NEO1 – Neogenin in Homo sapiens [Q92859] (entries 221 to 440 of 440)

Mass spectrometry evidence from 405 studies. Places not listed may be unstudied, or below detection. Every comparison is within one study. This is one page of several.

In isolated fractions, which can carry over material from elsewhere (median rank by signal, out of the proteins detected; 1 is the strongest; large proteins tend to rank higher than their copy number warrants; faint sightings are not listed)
hippocampus, RIPA buffer extract  #790 of 4200 (1 study)
A549 cells, early endosomes (Homo sapiens with Influenza A virus)  #1100 of 7400 (1 study)
Caco-2 cells, culture medium  #570 of 2200 (1 study)
pancreatic cancer cell lines, cell surface  #760 of 3600 (1 study)
SH-SY5Y cells, cell surface  #650 of 2300 (1 study)
HNSCC cell lines, culture medium  #750 of 3000 (1 study)
white matter, extracellular vesicles  #820 of 3500 (1 study)
angular gyrus, sarkosyl-insoluble fraction  #1300 of 7500 (1 study)
retina, lysis buffer extract  #990 of 4400 (1 study)
colorectal cancer cell lines, culture medium  #1000 of 4100 (1 study)
retina, RIPA buffer extract  #1100 of 4600 (1 study)
A549 cells, late endosomes (Homo sapiens with Influenza A virus)  #1600 of 7200 (1 study)
cerebral cortex, synaptoneurosomes  #1500 of 5400 (1 study)
LAPC-4 cells, extracellular vesicles  #1700 of 5600 (1 study)

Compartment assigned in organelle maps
plasma membrane  HEK293 cells, SGBS preadipocytes, iNeurons, A549 cells
cytoplasm (UniProt gives cell membrane)  MRC-5 cells, fibroblasts

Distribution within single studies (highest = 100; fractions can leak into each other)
prostate cancer cell lines 100, bone cancer cell lines 99, large intestine cancer cell lines 85, central nervous system cancer cell lines 75, down to soft tissue cancer cell lines 25
HCC1569 cells 100, HCC1187 cells 81, MCF7 cells 60, LCC2 cells 59, down to HCC1937 cells 28
MCF7 cells 100, BT-20 cells 71, SUM149PT cells 61, HCC1419 cells 59, down to MDA-MB-157 cells 33
HCC1599 cells 100, HCC2157 cells 73, MDA-MB-231 cells 46, MDA-MB-468 cells 40, down to BT-549 cells 30
embryoid bodies 100, induced pluripotent stem cells 42, foreskin fibroblasts 20
REH cells cell surface 100, TOM-1 cells cell surface 78, SUP-B15 cells cell surface 52, BV-173 cells cell surface 26, down to KOPN-8 cells cell surface 1
COG-LL-394h cells 100, COG-LL-317 cells 79, PF-382 cells 70, MOLT-13 cells 70, down to ALL-PO cells 17
COR-L24 cells 100, TT cells 1, KYSE-270 cells 1, SU.86.86 cells 1
fractions of trophectoderm stem cells: extracellular vesicles 100
colorectal cancer cell lines culture medium 100, cancer-associated fibroblasts culture medium 100, lung cancer cell lines culture medium 88, pancreatic cancer cell lines culture medium 55
NCI-H1437 cells culture medium 100, NCI-H23 cells culture medium 18, NCI-H1975 cells culture medium 10
MOLM-16 cells 100, NOMO-1 cells 17

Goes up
human A549 lung adenocarcinoma cells pre-treated with interferon alpha; RTCB knockout vs non-targeting control, both pre-treated with interferon alpha: quantified only in RTCB KO (n=4)
human A549 lung adenocarcinoma cells; dexamethasone (1 µM, 48 h) vs untreated: 1.7x (n=4)
amniotic fluid supernatant from human fetal pregnancies; myelomeningocele vs healthy fetuses: 2.7x (n=18)
serum from human adults depleted of abundant proteins; 4 months after COVID-19 vs acute phase: 1.8x (n=16)
brain microvessels isolated from post-mortem human cortex; development group (neonates and infants) vs children and adults: 5.4x (n=10)
human cerebral organoids derived from stem cells; day 25 vs day 0 of differentiation: 1.3x (n=4)
human cerebral organoids derived from stem cells; day 43 vs day 0 of differentiation: 1.5x (n=4)
human cerebral organoids derived from stem cells; day 70 vs day 0 of differentiation: 1.7x (n=4)
human cerebral organoids derived from stem cells; day 120 vs day 0 of differentiation: 1.8x (n=4)
10-week cortical organoids differentiated from human induced pluripotent stem cells vs human induced pluripotent stem cells (UCLiOO017-A-1 line); cortical organoids (IDMA medium) vs undifferentiated iPSCs: 8.9x (n=3)
cultured human cells; covalent PIN1 inhibitor CL71 vs DMSO: 1.3x (n=2)
cultured human cells (FamC set); Torin vs DMSO: 1.3x (n=4)
cultured human cells (FamB set); Torin vs DMSO: 1.4x (n=4)
cultured human cells (FamB set); Torin plus ATR inhibitor vs Torin alone: 1.5x (n=4)
embryoid bodies differentiated from human hi12 iPSCs vs human hi12 induced pluripotent stem cells; embryoid bodies vs iPSCs: 2.4x (n=3)
human EW-1 Ewing sarcoma cells with doxycycline-inducible EWSR1-FLI1 shRNA; doxycycline-induced EWSR1-FLI1 knockdown vs untreated: 1.5x (n=3)
human HCC827 lung adenocarcinoma cells; gefitinib-resistant HCC827/GR vs parental HCC827: quantified only in GR resistant (n=3)
human HCT-116 colon cancer cells; CB039 (24 h) vs DMSO: 1.7x (n=4)
human HEK-293 cells; ferric ammonium citrate vs vehicle: 1.7x (n=3)
human HEK293 cells; MFN2-FLAG re-expression vs MFN2 knockout: 1.5x (n=5)
human HEK293 cells; AOX expression in COX6B1 knockout vs COX6B1 knockout: 2.2x (n=3)
human HEK293T cells; MLN4924 (2 µM, 24 h) vs DMSO: 2.5x (n=3)
human HEK293T cells; cPDS vs untreated: 3.6x (n=5)
human HEK293T cells; MLN4924 vs DMSO in complete medium: 2.1x (n=4)
human HEK293T cells; MLN4924 vs DMSO in cysteine-free medium: 2.1x (n=4)
lysosomes purified from human HEK293T cells; LYSET knockout vs wild type: 4.4x (n=3)
cell surface of human HF-TERT fibroblasts infected with HCMV for 72 h; anti-ADAM17 antibody D1(A12) vs untreated, in cells infected with HCMV lacking UL148 and UL148D: 2.9x (n=2)
human Huh7 cells; 10 µM DUBTAC A1 (48 h) vs DMSO: 1.7x (n=3)
human Huh7 hepatoma cells; 10 mM FAC vs untreated: 1.5x (n=4)
human hiPSC-derived Ngn2-induced neurons vs human hiPSCs; Ngn2-induced neurons (18 days) vs hiPSCs: 5.1x (n=2)
H9 human embryonic stem cells differentiating into induced neurons by NGN2 induction; day 1 vs day 0 of neuronal differentiation: 1.4x (n=2)
H9 human embryonic stem cells differentiating into induced neurons by NGN2 induction; day 2 vs day 0 of neuronal differentiation: 1.4x (n=2)
H9 human embryonic stem cells differentiating into induced neurons by NGN2 induction; day 4 vs day 0 of neuronal differentiation: 2.2x (n=2)
H9 human embryonic stem cells differentiating into induced neurons by NGN2 induction; day 6 vs day 0 of neuronal differentiation: 2.5x (n=2); this study has 3 more such comparisons
human iPSC-derived NGN2-induced glial-free excitatory neurons (igNeurons) differentiated from iPSCs; day 40 neurons vs undifferentiated iPSCs: 2.6x (n=3)
human iPSC-derived cells carrying doxycycline-inducible NGN2, cultured feeder-free; day 7 of neuronal induction vs undifferentiated iPSCs: 5.2x (n=3)
human iPSC-derived cells carrying doxycycline-inducible NGN2, cultured feeder-free; day 14 of neuronal induction vs undifferentiated iPSCs: 7.2x (n=3)
human KOLF2.1J iPSCs differentiated into neurons in culture; day 7 of neuronal differentiation vs undifferentiated iPSCs: 7.2x (n=5)
human KOLF2.1J iPSCs differentiated into neurons in culture; day 10 of neuronal differentiation vs undifferentiated iPSCs: 6.4x (n=5)
human KOLF2.1J iPSCs differentiated into neurons in culture; day 14 of neuronal differentiation vs undifferentiated iPSCs: 6.8x (n=5)
human KOLF2.1J iPSCs differentiated into neurons in culture; day 21 of neuronal differentiation vs undifferentiated iPSCs: 8x (n=5)
human KOLF2.1J iPSCs differentiated into neurons in culture; day 28 of neuronal differentiation vs undifferentiated iPSCs: 6.9x (n=5)
human NGN3-inducible iPSC-derived neurons (NGN3m line) differentiated in culture; day 3 vs day 0 of doxycycline-induced NGN3 differentiation: 13x (n=3)
human NGN3-inducible iPSC-derived neurons (NGN3m line) differentiated in culture; day 5 vs day 0 of doxycycline-induced NGN3 differentiation: 56x (n=3)
human NGN3-inducible iPSC-derived neurons (NGN3m line) differentiated in culture; day 5 vs day 3 of doxycycline-induced NGN3 differentiation: 4x (n=3)
human Ff-I01 iPSCs differentiated into hepatocyte-like cells in 2D culture; day 7 of differentiation vs day 0 iPSCs: 1.9x (n=3)
human Ff-I01 iPSCs differentiated into hepatocyte-like cells in 2D culture; day 9 of differentiation vs day 0 iPSCs: 2x (n=3)
human Ff-I01 iPSCs differentiated into hepatocyte-like cells in 2D culture; day 11 of differentiation vs day 0 iPSCs: 2.7x (n=3)
human Ff-I01 iPSCs differentiated into hepatocyte-like cells in 2D culture; day 13 of differentiation vs day 0 iPSCs: 3.7x (n=3); this study has 2 more such comparisons
human LUHMES cells differentiated towards neurons in culture; day 15 of differentiation vs day 0, wild type: 1.9x (n=3)
human LX2 hepatic stellate cells; A-83-01 vs no inhibitor, both with TGFb: 1.6x (n=3)
human MCF7 breast cancer cells; long-term estrogen-deprived (LTED) vs parental, both serum-starved and unstimulated: 1.9x (n=3)
human MCF7 breast cancer cells; tamoxifen-resistant (TAMR) vs parental, both serum-starved and unstimulated: 1.5x (n=3)
human MCF7 breast cancer cells; long-term estrogen-deprived (LTED) cells in their own estrogen-free medium vs parental cells in normal medium: 1.7x (n=3)
human MCF7 breast cancer cells; long-term estrogen deprivation vs parental regular medium: 2x (n=3)
human iPSC-derived patterned motor neurons; differentiation time point 10 vs time point 1: 4.4x (n=2)
neural progenitor cells differentiated from human induced pluripotent stem cells vs human induced pluripotent stem cells; neural progenitor cells vs pluripotent stem cells: quantified only in NPC (n=6)
human OCI-Ly7 diffuse large B cell lymphoma cells; EZH2 inhibitor vs DMSO: 1.6x (n=4)
human OCI-Ly8 diffuse large B cell lymphoma cells; EZH2 inhibitor vs DMSO: 2.2x (n=4)
human OCI-Ly8 diffuse large B cell lymphoma cells; DOT1L inhibitor plus EZH2 inhibitor vs DMSO: 2.6x (n=4)
human PaTu-8902 pancreatic cancer cells; 5 uM brequinar (24 h) vs DMSO: 1.9x (n=3)
conditioned medium of placenta-derived mesenchymal stromal cells from human donors; IL-1β priming vs unprimed: 1.7x (n=3)
human ReNcell neural stem cells differentiated into neurons; day 3 vs day 0 of neuronal induction, 2D culture: 2.4x (n=2)
human ReNcell neural stem cells differentiated into neurons; day 8 vs day 0 of neuronal induction, 2D culture: 3x (n=2)
human ReNcell neural stem cells differentiated into neurons; day 18 vs day 0 of neuronal induction, 2D culture: 3.1x (n=2)
human ReNcell neural stem cells differentiated into neurons; day 3 vs day 0 of neuronal induction, 3D culture: 1.8x (n=2); this study has 2 more such comparisons
human SH-SY5Y neuroblastoma cells; differentiated vs undifferentiated, wild type: 2.6x (n=3)
human SH-SY5Y neuroblastoma cells; retinoic acid in 10% FBS for 6 days vs undifferentiated: 1.7x (n=3)
human pluripotent stem cells differentiating into cerebral organoids; 4 days vs 0 min of differentiation: 1.5x (n=4)
human pluripotent stem cells differentiating into cerebral organoids; 8 days vs 0 min of differentiation: 1.9x (n=4)
human SU-DHL-6 diffuse large B cell lymphoma cells; EZH2 inhibitor vs DMSO: 2.1x (n=4)
human SU-DHL-6 diffuse large B cell lymphoma cells; DOT1L inhibitor plus EZH2 inhibitor vs DMSO: 2.2x (n=4)
culture supernatant of human THP-1 cells; TNF plus cycloheximide (4 h) vs before treatment: 3.9x (n=4)
culture supernatant of human THP-1 cells; TNF plus cycloheximide (24 h) vs before treatment: 2.5x (n=4)
human TOV-112D ovarian cancer cells treated with transfection reagent; tRNALeu(TAA) transfection vs no tRNA, both with 100 nM camptothecin: 1.7x (n=3)
human naive pluripotent stem cells differentiated in 2D culture toward trophectoderm; 2% DMSO vs N2B27 medium without DMSO: 1.7x

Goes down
human A549 lung adenocarcinoma cells; bleomycin (60 ug/mL, 72 h) vs DMSO control: 2x (n=5)
human A549 cells; influenza A virus infection (18 h) vs mock: 1.7x (n=3)
human A549-ACE2 cells; SARS-CoV-2 infection (24 h) vs uninfected: 1.3x (n=2)
adrenal gland tissue from children; adrenocortical tumour vs normal adrenal tissue: 2.2x (n=32)
blood plasma from adult human patients with a rare dermatological genetic disease vs blood plasma from adult human control patients; rare dermatological genetic disease patients vs control patients: 2.2x (n=5)
high-abundance-protein-depleted serum from adult humans; COVID-19 patients vs healthy controls: 1.3x (n=7)
human bone marrow-derived mesenchymal stromal cells expanded in culture; adipogenic differentiation (14 days) vs undifferentiated: 7.1x (n=5)
human Calu-3 lung adenocarcinoma cells; alpha variant SARS-CoV-2 (3 days) vs not infected: 1.4x (n=3)
human CHLA-25 Ewing sarcoma cells with doxycycline-inducible EWSR1-ERG shRNA; doxycycline-induced EWSR1-ERG knockdown vs untreated: 1.7x (n=3)
human EW-3 Ewing sarcoma cells with doxycycline-inducible EWSR1-ERG shRNA; doxycycline-induced EWSR1-ERG knockdown vs untreated: 1.7x (n=3)
human HEK293 cells; MFN2 knockout vs wild type: 1.6x (n=5)
human HEK293 cells; COX6B1 knockout vs wild type: 2.9x (n=3)
human HEK293 cells; ATP5F1B knockout vs wild type: 2.5x (n=3)
human HEK293 cells; SDHA knockout vs control: 3.4x (n=3)
human HEK293 wild-type cells; hypoxia (1% O2, 1 week) vs normoxia (21% O2): 1.7x (n=3)
human HEK cells with inducible His-tagged SPG7; doxycycline-induced SPG7 E409Q vs uninduced (DMSO): 1.7x (n=5)
extracellular vesicles from human HEK-293T cells; TSPAN2 overexpression vs CD63 overexpression: 2.2x (n=3)
human HEK293T cells; NDUFA8 knockout vs wild type: 2x (n=3)
human HEK293T cells; NDUFAF4 knockout vs wild type: 1.8x (n=3)
human HEK293T cells; NDUFS2 knockout vs wild type: 2x (n=3)
human HepG2 hepatoma cells; diclofenac plus interleukin-6 vs interleukin-6 alone: 1.8x (n=3)
human HepG2 hepatoma cells; diclofenac vs DMSO vehicle: 1.7x (n=3)
human HFFF-TERT fibroblasts; vaccinia virus 4 h vs 18 h mock: 1.4x (n=3)
human HFFF-TERT fibroblasts; vaccinia virus 6 h vs 18 h mock: 1.5x (n=3)
human HFFF-TERT fibroblasts; vaccinia virus 8 h vs 18 h mock: 1.6x (n=3)
human HFFF-TERT fibroblasts; vaccinia virus 12 h vs 18 h mock: 1.7x (n=3)
human HFFF-TERT fibroblasts; vaccinia virus 18 h vs 18 h mock: 1.9x (n=3)
human HFFF-TERT fibroblasts, cell-surface glycoprotein enrichment; vaccinia virus infection (18 h) vs mock: 1.8x (n=2)
cell surface of human HF-TERT fibroblasts infected with HCMV for 72 h; HCMV lacking UL148D vs wild-type HCMV: 1.8x (n=2)
cell surface of human HF-TERT fibroblasts infected with HCMV for 72 h; HCMV lacking UL148 and UL148D vs wild-type HCMV: 3.3x (n=2)
human HT-1080 fibrosarcoma cells; elesclomol with CuCl2 vs vehicle (DMSO): 1.5x (n=3)
human IMR90 lung fibroblasts; 8 uM Bortezomib (4 h) vs untreated, senescent cells: 1.5x (n=4)
induced hepatocytes differentiated from human iPSCs in culture vs human induced pluripotent stem cells; induced hepatocytes vs iPSCs, both control: 2.5x (n=5)
small extracellular vesicles from the supernatant of human iPSC-derived astrocytes; JC polyomavirus infection (day 14) vs mock infection: 1.8x (n=4)
small extracellular vesicles from the supernatant of human iPSC-derived astrocytes; JC polyomavirus infection (day 21) vs mock infection: 1.9x (n=4)
small extracellular vesicles from the supernatant of human iPSC-derived astrocytes; JC polyomavirus infection (day 28) vs mock infection: 3.2x (n=4)
small extracellular vesicles from the supernatant of human iPSC-derived astrocytes; TNFα and IL-1β stimulation (14 days) vs unstimulated: 2.1x (n=5)
human induced pluripotent stem cells differentiated into keratinocytes in culture; day 17 of differentiation vs day 0: 2.6x (n=5)
human iPSC-derived (KOLF2.1J) neurons differentiated for 21 days; HSV-1 (MOI 0.1, 5 days) vs mock infection: 2.3x (n=3)
human iPSC-derived (KOLF2.1J) neurons differentiated for 21 days; HSV-1 (MOI 1, 5 days) vs mock infection: 3.4x (n=3)
human iPSC-derived (KOLF2.1J) neurons differentiated for 21 days; HSV-1 (MOI 5, 5 days) vs mock infection: 2.5x (n=3)
human Jurkat T cells; activation for 18 h vs unstimulated: 2.4x (n=3)
human K029A melanoma cells; chronic BRAF-inhibitor resistant vs parental, both DMSO-treated: 1.9x (n=3)
human LNCaP cells; compound T (48 h) vs DMSO: 4x (n=3)
lung tissue of non-small cell lung cancer patients; lung tumor vs normal tumor-adjacent tissue: 2.5x (n=25)
human MDA-MB-231 breast cancer cells; CD44 siRNA knockdown vs control: 1.4x (n=3)
serum-free culture medium of human MDA-MB-231 breast cancer cells; palbociclib (7 days) vs DMSO: 1.3x (n=3)
human MEG-01 megakaryoblastic cells; wild-type FLI1 overexpression vs empty vector: 1.5x (n=4)
conditioned medium of human MIA PaCa-2 cells; MMP15 siRNA vs control siRNA: 1.6x (n=3)
human PaTu-8988T pancreatic cancer cells; 5 uM brequinar (24 h) vs DMSO: 1.5x (n=3)
human induced pluripotent stem cell-derived retinal pigment epithelium monolayers; 12 h after enzymatic dissociation vs undissociated monolayer: 2x (n=3)
human induced pluripotent stem cell-derived retinal pigment epithelium monolayers; 48 h after enzymatic dissociation vs undissociated monolayer: 1.5x (n=3)
in vitro differentiated human SGBS adipocytes; 10 µM TBBPA vs DMSO (8 days): 1.7x (n=4)
postoperative abdominal drain fluid from patients after pancreatic surgery; postoperative leakage vs no leakage, day 3 after surgery: 2.3x (n=14)
human SW1222 colorectal cancer cells; hypoxia vs normoxia, both at pH 6.4: 2.3x (n=3)
human SW1222 colorectal cancer cells; acidic pH 6.4 vs pH 7.4, both in hypoxia: 1.9x (n=3)
human SW620 colorectal adenocarcinoma cells vs human SW480 colorectal adenocarcinoma cells; SW620 vs SW480 cells: 1.4x (n=3)
urine of adult people; CKD stage 3 vs healthy controls: 5.4x (n=6)
urine of adult people; CKD stage 5 vs healthy controls: 13x (n=6)
urine of adult people; CKD stage 5 vs CKD stage 1: 5.9x (n=9)

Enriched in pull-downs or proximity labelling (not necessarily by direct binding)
anti-HA pull-downs from human A549 cells expressing HA-tagged viral proteins; HA-SARS-CoV-2 ORF3 pull-down vs control pull-down: quantified only in SARS2 ORF3 (n=4)
streptavidin pull-downs of biotinylated proteins from CD9-knockout human A549 lung epithelial cells; CD9-TurboID vs cytosolic TurboID, 30 min biotin: quantified only in CD9 uninfected 30 min (n=3)
streptavidin pull-downs of biotinylated proteins from CD9-knockout human A549 lung epithelial cells; CD9-TurboID vs cytosolic TurboID, 60 min biotin: quantified only in CD9 uninfected 60 min (n=3)
streptavidin pull-downs of biotinylated proteins from CD9-knockout human A549 lung epithelial cells; CD9-TurboID vs cytosolic TurboID, 240 min biotin: quantified only in CD9 uninfected 240 min (n=3)
streptavidin pull-downs of surface proximity-biotinylated proteins from human BLM melanoma cells; anti-PD-L1 proximity biotinylation pull-down vs IgG1 isotype control: 4x (n=3)
StcE E447D mucin pull-downs from human Capan-2 pancreatic cancer cell lysate vs human Capan-2 pancreatic cancer cell lysate; StcE E447D pull-down vs unenriched lysate: 1900x (n=3)
antibody pull-downs from live cultured human cells; 2E7 antibody pull-down vs control IgG pull-down, both with in situ crosslinking: quantified only in 2E7 crosslinked (n=2)
avidin pull-downs from cultured human epithelial cells surface-labelled on ice; furan-biotin BF6 with NBS oxidation vs DMSO only: quantified only in BF6 + NBS (n=3)
streptavidin pull-downs of miniTurbo proximity labelling in human Flp-In T-REx 293 cells; LYN-miniTurbo pull-down vs GFP-miniTurbo, both DMSO: 6.9x (n=3)
streptavidin pull-downs of biotinylated proteins from human Flp-In T-REx 293 cells expressing TurboID fusions; TurboID-TMEM192 vs cytosolic TurboID-NES, both after starvation and replenishment: 25x (n=3)
culture medium of human 293T cells; biotinylated glycoproteins vs non-biotinylated background, parental cells: 25x (n=4)
culture medium of human 293T cells; biotinylated glycoproteins vs non-biotinylated background, TECPR2 mutant cells: 15x (n=4)
cell surface of human 293T cells; biotinylated glycoproteins vs non-biotinylated background, parental cells: 78x (n=4)
streptavidin pull-downs from human HEK293T cells; miniTurbo-CSNK1G1 (30 min biotin) vs miniTurbo-V5 alone (60 min biotin): quantified only in CK1γ1 bait (n=3)
streptavidin pull-downs from human HEK293T cells; miniTurbo-CSNK1G3 (30 min biotin) vs miniTurbo-V5 alone (60 min biotin): quantified only in CK1γ3 bait (n=3)
streptavidin pull-downs of APEX2-biotinylated proteins from human HEK293T cells; late endosome/lysosome APEX2 (LAMTOR1) vs cytosolic APEX2 (NES): 2.4x (n=3)
streptavidin pull-downs from ER membrane fractions of human HEK293T cells treated with oleic acid; TurboID-TMEM120A vs TurboID-NES: 5.1x (n=3)
streptavidin pull-downs of biotinylated proteins from human Jurkat T cells; Kv1.3-TurboID fusion pull-down vs non-TurboID control pull-down: quantified only in Kv1.3-TurboID (n=3)
streptavidin pull-downs of cell-surface proximity-labelled human MEL562 melanoma cells; TLR7 probe vs IgG control: quantified only in TLR7 probe (n=3)
streptavidin pull-downs of biotinylated proteins from human MRC-5/hTERT lung fibroblasts expressing TurboID fusions; TYK2-TurboID vs TurboID-GFP-NES, both with IFN-α2 for 120 min: 5.4x (n=3)
streptavidin pull-downs from patient-derived glioblastoma culture U3047MG; endocytosed biotinylated capture vs control capture, hypoxia: 6.6x (n=3)
streptavidin pull-downs from patient-derived glioblastoma culture U3017MG; surface-biotinylated capture vs control capture, hypoxia: quantified only in Surface hypoxia (n=3)
streptavidin pull-downs from patient-derived glioblastoma culture U3017MG; endocytosed biotinylated capture vs control capture, hypoxia: quantified only in Endocytosed hypoxia (n=3)
StcE E447D mucin pull-downs from human SK-BR-3 breast cancer cell lysate vs human SK-BR-3 breast cancer cell lysate; StcE E447D pull-down vs unenriched lysate: 1100x (n=3)

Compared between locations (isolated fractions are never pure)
extracellular vesicles isolated by density gradient from postmortem brain tissue of individuals with Alzheimer's disease; density fraction 7 (mitochondria-enriched EVs) vs fraction 4 (endo-lysosomal-enriched EVs): 1.5x lower (n=8)
Homo sapiens CD4+ T cells; membrane/organelle fraction vs cytosol, resting cells: 3.2x higher (n=3)
cortical brain tissue of healthy adult humans; isolated cerebral vessels vs bulk cortical tissue: 11x lower (n=4)
Homo sapiens iPSC-derived cortical neurons; neurites vs somata, wild-type ZNF804A: 2.5x higher (n=5)
extracellular vesicles from conditioned medium of human Jurkat cells; 100,000 g pellet vs 10,000 g pellet: 5x higher (n=3)
extracellular vesicles from human MDA-MB-231 breast cancer cells; MoVes vs small EVs: 1.7x lower (n=3)
serum-free conditioned medium of human MRC5 lung fibroblasts; extracellular vesicle fraction vs soluble factor fraction: 4.5x lower (n=5)
Homo sapiens cell surface; RS4;11 B-ALL cells vs EBV B lymphoblastoid cells: 26x higher (n=3)
Homo sapiens trophectoderm stem cells; extracellular vesicles vs whole cell lysate: quantified only in EVs (n=6)

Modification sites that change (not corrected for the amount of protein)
S1148 phosphorylation (Q92859): human pluripotent stem cells differentiating into cerebral organoids; 4 days vs 0 min of differentiation: 2.7x higher (n=4)
S1148 phosphorylation (Q92859): human pluripotent stem cells differentiating into cerebral organoids; 8 days vs 0 min of differentiation: 4.4x higher (n=4)
S1178 phosphorylation (Q92859): human pluripotent stem cells differentiating into cerebral organoids; 8 days vs 0 min of differentiation: 2.2x higher (n=4)
S1194 phosphorylation (Q92859): human cardiac myocytes (HCM) in culture; 10% serum (10 min) vs untreated: 1.6x higher (n=4)
S1194 phosphorylation (Q92859): human MCF7 breast cancer cells; long-term estrogen-deprived (LTED) vs parental, both serum-starved and unstimulated: 18x higher (n=3)
S1194 phosphorylation (Q92859): human SW-480 colorectal adenocarcinoma cells; LB-100 (4 µM, 12 h) vs untreated: 1.9x lower (n=4)
S1272 phosphorylation (Q92859): human BT-474 cells; 10% serum (10 min) vs untreated: 4.6x higher (n=4)
S1272 phosphorylation (Q92859): human cardiac myocytes (HCM) in culture; 10% serum (10 min) vs untreated: 3.1x higher (n=4)
S1272 phosphorylation (Q92859): human DLD-1 cells; 10% serum (10 min) vs untreated: 5.9x higher (n=4)
S1272 phosphorylation (Q92859): human HepG2 cells; 10% serum (10 min) vs untreated: 14x higher (n=4)
S1272 phosphorylation (Q92859): human ML-1 cells; 10% serum (10 min) vs untreated: 4x higher (n=4)
S1283 phosphorylation (Q92859): human ML-1 cells; 10% serum (10 min) vs untreated: 61x higher (n=4)
S1299 phosphorylation (Q92859): human OVCAR5 ovarian cancer cells; cisplatin for 24 h vs untreated, V5 control cells: quantified only in V5 cisplatin 24h (n=4)
S1299 phosphorylation (Q92859): human RPE-1 retinal pigment epithelial cells; DYRK1A(WT)-SFB overexpression vs parental: 1.5x higher (n=4)
S1299 phosphorylation (Q92859): human RPE-1 retinal pigment epithelial cells; kinase-dead DYRK1A(K188R)-SFB vs wild-type DYRK1A-SFB overexpression: 1.4x lower (n=4)
S1299 phosphorylation (Q92859): human pluripotent stem cells differentiating into cerebral organoids; 4 days vs 0 min of differentiation: 3.4x higher (n=4)
S1299 phosphorylation (Q92859): human pluripotent stem cells differentiating into cerebral organoids; 8 days vs 0 min of differentiation: 4.5x higher (n=4)
S1401 phosphorylation (Q92859): human D425 medulloblastoma cells; Prostetin (250 nM, 1 h) vs DMSO, both stimulated with bFGF: 1.3x lower (n=3)
S1401 phosphorylation (Q92859): human pluripotent stem cells differentiating into cerebral organoids; 8 days vs 0 min of differentiation: 1.9x higher (n=4)
S1434 phosphorylation (Q92859): human pluripotent stem cells differentiating into cerebral organoids; 8 days vs 0 min of differentiation: 1.4x higher (n=4)
T1226 phosphorylation (Q92859): human cardiac myocytes (HCM) in culture; 10% serum (10 min) vs untreated: 5.2x higher (n=4)
T1404 phosphorylation (Q92859): human pluripotent stem cells differentiating into cerebral organoids; 4 days vs 0 min of differentiation: 1.7x higher (n=4)
T1404 phosphorylation (Q92859): human pluripotent stem cells differentiating into cerebral organoids; 8 days vs 0 min of differentiation: 3.1x higher (n=4)